Title: Mycn N-myc proto-oncogene protein in Mus musculus

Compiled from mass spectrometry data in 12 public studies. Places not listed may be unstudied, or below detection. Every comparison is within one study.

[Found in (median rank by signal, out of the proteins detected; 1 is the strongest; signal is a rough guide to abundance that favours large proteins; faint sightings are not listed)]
embryonic stem cells [no. 2400 of 5100 (6 studies, 1700 to 5600)]
intestinal crypts [no. 2600 of 4100 (1 study)]

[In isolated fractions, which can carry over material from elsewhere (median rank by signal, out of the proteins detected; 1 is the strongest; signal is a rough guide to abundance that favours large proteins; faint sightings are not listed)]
stem cells, chromatin [no. 150 of 4600 (1 study)]

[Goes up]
24 h of epiblast-like cell induction vs untreated — mouse embryonic stem cells (E14TG2a) differentiated towards epiblast-like cells — 3.4× (n=4)
48 h of epiblast-like cell induction vs untreated — mouse embryonic stem cells (E14TG2a) differentiated towards epiblast-like cells — 3.1× (n=4)

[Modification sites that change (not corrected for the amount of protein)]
S157 phosphorylation (P03966): EPO vs untreated, wild-type JAK2 — mouse Ba/F3 pro-B cells expressing JAK2 — 3.3× higher (n=4)
S157 phosphorylation (P03966): ruxolitinib and EPO vs EPO alone, wild-type JAK2 — mouse Ba/F3 pro-B cells expressing JAK2 — quantified only in WT EPO (n=4)
S62 phosphorylation (P03966): HBSS starvation (1 h) vs fed DMEM, in ULK1-re-expressing cells — ULK1/ULK2 double knockout mouse embryonic fibroblasts — 13× lower (n=5)
S62 phosphorylation (P03966): etoposide (0.5 µM, 4 h) vs untreated — mouse embryonic stem cells grown in SILAC medium — 2.7× lower (n=2)
S62 phosphorylation (P03966): BVD-523 vs no inhibitor, Erk1 R84S, day 3 — mouse NIH3T3 cell clones stably expressing human Erk1 — 3.2× lower (n=3)
T58 phosphorylation (P03966): etoposide (0.5 µM, 4 h) vs untreated — mouse embryonic stem cells grown in SILAC medium — 2.9× lower (n=2)